Title: Aliphatic amidase expression-regulating protein (amiC) in Pseudomonas aeruginosa [P27017]

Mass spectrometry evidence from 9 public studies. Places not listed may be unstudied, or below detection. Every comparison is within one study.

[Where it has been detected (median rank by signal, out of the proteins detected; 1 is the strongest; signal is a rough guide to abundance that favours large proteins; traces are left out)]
- pellicle biofilm: no. 500 of 1800 (1 study)
- cultured cells: no. 1100 of 3800 (7 studies, 780 to 2100)
- cultured cells (Pseudomonas aeruginosa with Pseudomonas phage phiKZ): no. 1500 of 2700 (1 study)

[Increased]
- Pseudomonas aeruginosa cultured in LB medium to early stationary phase; oxaborole-resistant mutant 5 vs wild type: 2.1-fold (n=4)
- Pseudomonas aeruginosa cultured in LB medium to early stationary phase; oxaborole-resistant mutant 7 vs wild type: 2-fold (n=4)

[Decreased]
- Pseudomonas aeruginosa UCBPP-PA14 cells in MOPS minimal medium; nutrient-replete growth vs 48 h nitrogen starvation: 5.4-fold (n=4)